Sp140, Sp140 nuclear body protein in Mus musculus

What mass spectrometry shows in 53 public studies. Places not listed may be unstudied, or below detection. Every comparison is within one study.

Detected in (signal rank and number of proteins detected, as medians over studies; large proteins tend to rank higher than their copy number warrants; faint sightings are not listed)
- Hoxb8-derived neutrophils: rank 590 of 3900 (1 study)
- induced regulatory T cells: rank 1200 of 3800 (1 study)
- lymph node T cells: rank 1800 of 7000 (1 study)
- B cells: rank 1700 of 6000 (3 studies, 1100 to 2400)
- bone marrow neutrophils: rank 1600 of 4200 (1 study)
- spleen B cells: rank 2000 of 5900 (2 studies, 1900 to 2100)
- marginal zone B cells: rank 2000 of 4900 (1 study)
- splenic marginal zone B cells: rank 2000 of 4900 (1 study)
- activated B cells: rank 2600 of 7800 (2 studies, 2300 to 3000)
- lung neutrophils: rank 2000 of 4200 (1 study)
- blood myeloid cells: rank 2500 of 6000 (1 study)
- CD4+ T cells: rank 3000 of 7100 (5 studies, 2100 to 3800)
- Th17 cells: rank 2900 of 6000 (1 study)
- Th2 cells: rank 3300 of 7200 (2 studies, 2400 to 4200)
- CD8+ T cells: rank 3300 of 6800 (7 studies, 2100 to 4900)
- pelvis: rank 3300 of 6100 (1 study)
- naive CD8+ T cells: rank 2900 of 4700 (2 studies, 2600 to 3200)
- forearm bone: rank 3400 of 6400 (1 study)
- femur: rank 3400 of 6200 (1 study)
- bone marrow-derived macrophages: rank 3500 of 6200 (3 studies, 3000 to 3900)
- peritoneal exudate cells: rank 3100 of 4700 (1 study)
- T cells: rank 3600 of 6100 (1 study)
- bone marrow inflammatory monocytes: rank 3900 of 6700 (1 study)
- microglia: rank 3900 of 6700 (2 studies, 3800 to 4100)
- blood progenitor cells: rank 4600 of 8300 (1 study)
- cytotoxic T cells: rank 4300 of 6700 (4 studies, 3400 to 4600)
- ML-1 cells: rank 4400 of 7100 (1 study)
- lung: rank 5400 of 9700 (1 study)
- BV-2 cells: rank 5000 of 8100 (1 study)
- thymus: rank 5300 of 8000 (1 study)
- kidney glomerulus: rank 6000 of 8800 (1 study)

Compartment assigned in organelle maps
- nucleus: liver

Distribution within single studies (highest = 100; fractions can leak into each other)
- microglia 100, BV-2 cells 47, cultured microglia 15

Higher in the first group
- LPS + IL-4 stimulation vs naive — primary B cells from mouse lymph nodes, activated in culture — 2.7x (n=3)
- LPS and IL-4 (24 h) vs naive — CD19+ B cells sorted from lymph nodes of adult C57BL/6 mice — 1.8x (n=3)
- anti-IgM (40 h) vs naive — B cells purified from lymph nodes of adult C57BL/6 mice — 1.9x (n=3)
- anti-IgM + anti-CD40 (40 h) vs naive — B cells purified from lymph nodes of adult C57BL/6 mice — 1.9x (n=3)
- LPS (10 ng/ml, 24 h) vs untreated — bone marrow-derived macrophages differentiated in vitro with M-CSF from C57BL/6J mice — 2.8x (n=4)
- day 4 neutrophils vs day 0 progenitors, control cells — neutrophils differentiated from mouse Hoxb8 cells for 4 days vs mouse Hoxb8 cell-derived progenitors, before differentiation — 29x (n=3)
- LPS (24 h) vs untreated, in wild type cells — immortalized adult-derived mouse microglial (IMG) cells — 2x (n=3)
- LPS (24 h) vs untreated, in Kdm5b knockout cells — immortalized adult-derived mouse microglial (IMG) cells — 1.6x (n=3)
- LPS (200 ng/ml, 8 h) vs untreated — immortalized bone marrow-derived macrophages (iBMDMs) from mouse — 2.6x (n=4)
- LPS (100 ng/ml, 24 h) vs untrained — macrophages differentiated in culture from mouse Hoxb8 progenitors with M-CSF — 12x (n=4)
- poly(I:C) (10 µg/ml, 24 h) vs untrained — macrophages differentiated in culture from mouse Hoxb8 progenitors with M-CSF — 17x (n=4)
- tirapazamine-resistant subline (kept in 5 µM tirapazamine) vs parental line — mouse MH22a hepatoma cells — 1.5x (n=3)
- LPS vs untreated, in ROSA control knockout cells — RAW264.7-Dox-Cas9 mouse macrophage cells with Cas9 induced by doxycycline — 2.8x (n=3)
- 4 weeks vs 1 week of age — spleen of C57BL/6J mice — 3.2x (n=10)

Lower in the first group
- TLR9 ligand added vs none, in wild-type B cells stimulated with anti-IgM and anti-CD40 — splenic CD23+ B cells from mice, purified and stimulated in vitro — 1.6x (n=4)
- TLR9 ligand added vs none, in Rock1 knockout B cells stimulated with anti-IgM and anti-CD40 — splenic CD23+ B cells from mice, purified and stimulated in vitro — 1.6x (n=4)
- norbergenin (50 µM, 1 h) pretreatment before LPS vs LPS alone — immortalized bone marrow-derived macrophages (iBMDMs) from mouse — quantified only in LPS (n=4)
- IgE, IL-4 and IL-33 vs untreated — cultured primary mouse mast cells — 1.7x (n=4)